murJ – Lipid II flippase MurJ in Escherichia coli

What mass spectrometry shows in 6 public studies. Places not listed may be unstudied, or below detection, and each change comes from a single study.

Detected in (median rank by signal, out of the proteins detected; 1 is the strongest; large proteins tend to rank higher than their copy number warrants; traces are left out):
- biofilm; no. 1300 of 2400 (1 study)
- cultured cells; no. 1400 of 2100 (3 studies, 1300 to 1800)
- cultured cells (Escherichia coli with Escherichia virus T7); no. 1900 of 2700 (1 study)

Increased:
- TMN vs water control [biofilms of Escherichia coli strain Ec223]: 2.3-fold (n=4)
- hfq deletion vs wild type [Escherichia coli K-12 MG1655 cells grown in Gutnick minimal medium and nitrogen-starved for 24 h]: 1.8-fold (n=3)